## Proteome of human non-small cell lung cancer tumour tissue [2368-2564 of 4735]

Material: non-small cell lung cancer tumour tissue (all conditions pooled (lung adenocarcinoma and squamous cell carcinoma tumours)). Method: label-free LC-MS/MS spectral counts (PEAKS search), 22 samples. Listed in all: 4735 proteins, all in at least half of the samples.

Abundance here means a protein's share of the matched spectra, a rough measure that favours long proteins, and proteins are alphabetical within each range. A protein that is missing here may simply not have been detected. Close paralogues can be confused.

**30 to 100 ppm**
* ABCF3, ATP-binding cassette sub-family F member 3
* ABHD16A, Phosphatidylserine lipase ABHD16A
* ACACA, Acetyl-CoA carboxylase 1
* ACAD8, Isobutyryl-CoA dehydrogenase, mitochondrial
* ACY1, Aminoacylase-1
* ADA, Adenosine deaminase
* ADI1, Acireductone dioxygenase
* AIDA, Axin interactor, dorsalization-associated protein
* AKAP8, A-kinase anchor protein 8
* APIP, Methylthioribulose-1-phosphate dehydratase
* APOO, MICOS complex subunit MIC26
* APPL2, DCC-interacting protein 13-beta
* ARMCX3, Armadillo repeat-containing X-linked protein 3
* ASL, Argininosuccinate lyase
* ASPSCR1, Tether containing UBX domain for GLUT4
* ATP5MF, ATP synthase F(0) complex subunit f, mitochondrial
* ATP6V0A1, V-type proton ATPase 116 kDa subunit a 1
* ATP6V1G1, V-type proton ATPase subunit G 1
* BMP2K, BMP-2-inducible protein kinase
* BOD1L1, Biorientation of chromosomes in cell division protein 1-like 1
* C8G, Complement component C8 gamma chain
* CASP3, Caspase-3
* CBR3, Carbonyl reductase [NADPH] 3
* CCS, Copper chaperone for superoxide dismutase
* CERT1, Ceramide transfer protein
* CFHR1, Complement factor H-related protein 1
* CLASP1, CLIP-associating protein 1
* CLASP2, CLIP-associating protein 2
* CNRIP1, CB1 cannabinoid receptor-interacting protein 1
* COG1, Conserved oligomeric Golgi complex subunit 1
* COL5A2, Collagen alpha-2(V) chain
* COMMD3, COMM domain-containing protein 3
* COQ9, Ubiquinone biosynthesis protein COQ9, mitochondrial
* CPSF3, Cleavage and polyadenylation specificity factor subunit 3
* CRYAB, Alpha-crystallin B chain
* CRYL1, Lambda-crystallin homolog
* CSTA, Cystatin-A
* CTPS2, CTP synthase 2
* CYP1B1, Cytochrome P450 1B1
* CYP20A1, Cytochrome P450 20A1
* CZIB, CXXC motif containing zinc binding protein
* DAZAP1, DAZ-associated protein 1
* DBT, Lipoamide acyltransferase component of branched-chain alpha-keto acid dehydrogenase complex, mitochondrial
* DHX36, ATP-dependent DNA/RNA helicase DHX36
* DMBT1, Scavenger receptor cysteine-rich domain-containing protein DMBT1
* DOCK11, Dedicator of cytokinesis protein 11
* DYNLRB1, Dynein light chain roadblock-type 1
* DYNLT3, Dynein light chain Tctex-type 3
* EFL1, Elongation factor-like GTPase 1
* EIF1B, Eukaryotic translation initiation factor 1b
* EIF4B, Eukaryotic translation initiation factor 4B
* EIF4H, Eukaryotic translation initiation factor 4H
* ELOB, Elongin-B
* EMC3, ER membrane protein complex subunit 3
* EPHX2, Bifunctional epoxide hydrolase 2
* ERAP2, Endoplasmic reticulum aminopeptidase 2
* ERLIN1, Erlin-1
* EXOC6B, Exocyst complex component 6B
* FAHD1, Oxaloacetate tautomerase FAHD1, mitochondrial
* FBLIM1, Filamin-binding LIM protein 1
* FIS1, Mitochondrial fission 1 protein
* GBA1, Lysosomal acid glucosylceramidase
* GBP5, Guanylate-binding protein 5
* GEMIN5, Gem-associated protein 5
* GK/GK3, Glycerol kinase
* GMFG, Glia maturation factor gamma
* GNL1, Guanine nucleotide-binding protein-like 1
* GOLM1, Golgi membrane protein 1
* GPD1L, Glycerol-3-phosphate dehydrogenase 1-like protein
* GPNMB, Transmembrane glycoprotein NMB
* GSDME, Gasdermin-E
* GSK3A, Glycogen synthase kinase-3 alpha
* HDAC2, Histone deacetylase 2
* HDGFL2, Hepatoma-derived growth factor-related protein 2
* HDHD3, Haloacid dehalogenase-like hydrolase domain-containing protein 3
* HDHD5, Haloacid dehalogenase-like hydrolase domain-containing 5
* HERC4, Probable E3 ubiquitin-protein ligase HERC4
* HLA-A, HLA class I histocompatibility antigen, A alpha chain
* HLA-DMB, HLA class II histocompatibility antigen, DM beta chain
* HMGB2, High mobility group protein B2
* HTATSF1, 17S U2 SnRNP complex component HTATSF1
* HTRA1, Serine protease HTRA1
* IBA57, Iron-sulfur cluster assembly factor IBA57, mitochondrial
* IDI1, Isopentenyl-diphosphate Delta-isomerase 1
* IFIT5, Interferon-induced protein with tetratricopeptide repeats 5
* IFT27, Intraflagellar transport protein 27 homolog
* IKBKB, Inhibitor of nuclear factor kappa-B kinase subunit beta
* IMPDH1, Inosine-5'-monophosphate dehydrogenase 1
* INPPL1, Phosphatidylinositol 3,4,5-trisphosphate 5-phosphatase 2
* ISG20, Interferon-stimulated gene 20 kDa protein
* ISLR, Immunoglobulin superfamily containing leucine-rich repeat protein
* ITGAL, Integrin alpha-L
* ITIH3, Inter-alpha-trypsin inhibitor heavy chain H3
* KLC4, Kinesin light chain 4
* KPNA1, Importin subunit alpha-5
* LAD1, Ladinin-1
* LAMA5, Laminin subunit alpha-5
* LANCL2, LanC-like protein 2
* LBP, Lipopolysaccharide-binding protein
* LMF2, Lipase maturation factor 2
* LPCAT2, Lysophosphatidylcholine acyltransferase 2
* LXN, Latexin
* M6PR, Cation-dependent mannose-6-phosphate receptor
* MACROH2A1, Core histone macro-H2A.1
* MCMBP, Mini-chromosome maintenance complex-binding protein
* MPP1, 55 kDa erythrocyte membrane protein
* MPRIP, Myosin phosphatase Rho-interacting protein
* MRPS22, Small ribosomal subunit protein mS22
* MSH2, DNA mismatch repair protein Msh2
* MSH6, DNA mismatch repair protein Msh6
* MSRA, Mitochondrial peptide methionine sulfoxide reductase
* MT2A, Metallothionein-2
* MTHFD1L, Monofunctional C1-tetrahydrofolate synthase, mitochondrial
* MTX1, Metaxin-1
* NADK2, NAD kinase 2, mitochondrial
* NCF4, Neutrophil cytosol factor 4
* NDUFB8, NADH dehydrogenase [ubiquinone] 1 beta subcomplex subunit 8, mitochondrial
* NELFA, Negative elongation factor A
* NFU1, NFU1 iron-sulfur cluster scaffold homolog, mitochondrial
* NHERF2, Na(+)/H(+) exchange regulatory cofactor NHE-RF2
* NMD3, 60S ribosomal export protein NMD3
* NME3, Nucleoside diphosphate kinase 3
* NPTN, Neuroplastin
* NQO1, NAD(P)H dehydrogenase [quinone] 1
* NQO2, Ribosyldihydronicotinamide dehydrogenase [quinone]
* NUP107, Nuclear pore complex protein Nup107
* NUP85, Nuclear pore complex protein Nup85
* OPTN, Optineurin
* OVCA2, Esterase OVCA2
* OXSM, 3-oxoacyl-[acyl-carrier-protein] synthase, mitochondrial
* PACSIN3, Protein kinase C and casein kinase substrate in neurons protein 3
* PAXX, Protein PAXX
* PKN1, Serine/threonine-protein kinase N1
* PMM2, Phosphomannomutase 2
* PPAT, Amidophosphoribosyltransferase
* PPIF, Peptidyl-prolyl cis-trans isomerase F, mitochondrial
* PPP1R18, Phostensin
* PPP1R2, Protein phosphatase inhibitor 2
* PRPF3, U4/U6 small nuclear ribonucleoprotein Prp3
* PRPF40A, Pre-mRNA-processing factor 40 homolog A
* PSMB7, Proteasome subunit beta type-7
* PTGS1, Prostaglandin G/H synthase 1
* PTMA, Prothymosin alpha
* PUDP, Pseudouridine-5'-phosphatase
* QKI, KH domain-containing RNA-binding protein QKI
* RAB23, Ras-related protein Rab-23
* RAB5B, Ras-related protein Rab-5B
* RBM3, RNA-binding protein 3
* RBPMS, RNA-binding protein with multiple splicing
* RER1, Protein RER1
* RPIA, Ribose-5-phosphate isomerase
* RPL22, Large ribosomal subunit protein eL22
* RPL23, Large ribosomal subunit protein uL14
* RPS18, Small ribosomal subunit protein uS13
* RTN3, Reticulon-3
* SEPTIN5, Septin-5
* SERPINA7, Thyroxine-binding globulin
* SERPINB3, Serpin B3
* SF3B4, Splicing factor 3B subunit 4
* SGCD, Delta-sarcoglycan
* SGTA, Small glutamine-rich tetratricopeptide repeat-containing protein alpha
* SLTM, SAFB-like transcription modulator
* SMARCA4, SWI/SNF-related matrix-associated actin-dependent regulator of chromatin subfamily A member 4
* SNCA, Alpha-synuclein
* SNRPB/SNRPN, Small nuclear ribonucleoprotein-associated proteins B and B'
* SNX12, Sorting nexin-12
* SNX4, Sorting nexin-4
* SORBS1, Sorbin and SH3 domain-containing protein 1
* SPCS2, Signal peptidase complex subunit 2
* SPINT1, Kunitz-type protease inhibitor 1
* STAT5A, Signal transducer and activator of transcription 5A
* STK39, STE20/SPS1-related proline-alanine-rich protein kinase
* SULT1A1, Sulfotransferase 1A1
* SULT1A3/SULT1A4, Sulfotransferase 1A3
* SUPT16H, FACT complex subunit SPT16
* TAOK3, Serine/threonine-protein kinase TAO3
* TBC1D9B, TBC1 domain family member 9B
* TBCA, Tubulin-specific chaperone A
* TECR, Very-long-chain enoyl-CoA reductase
* TFCP2, Alpha-globin transcription factor CP2
* THOC6, THO complex subunit 6
* TIMM50, Mitochondrial import inner membrane translocase subunit TIM50
* TIMMDC1, Complex I assembly factor TIMMDC1, mitochondrial
* TMED5, Transmembrane emp24 domain-containing protein 5
* TOLLIP, Toll-interacting protein
* TRADD, Tumor necrosis factor receptor type 1-associated DEATH domain protein
* TRIOBP, TRIO and F-actin-binding protein
* TSG101, Tumor susceptibility gene 101 protein
* UAP1, UDP-N-acetylhexosamine pyrophosphorylase
* UBE3A, Ubiquitin-protein ligase E3A
* UBR1, E3 ubiquitin-protein ligase UBR1
* UBXN6, UBX domain-containing protein 6
* VPS11, Vacuolar protein sorting-associated protein 11 homolog
* WASL, Actin nucleation-promoting factor WASL
* WIPF1, WAS/WASL-interacting protein family member 1
* WTAP, Pre-mRNA-splicing regulator WTAP
* ZNF638, Zinc finger protein 638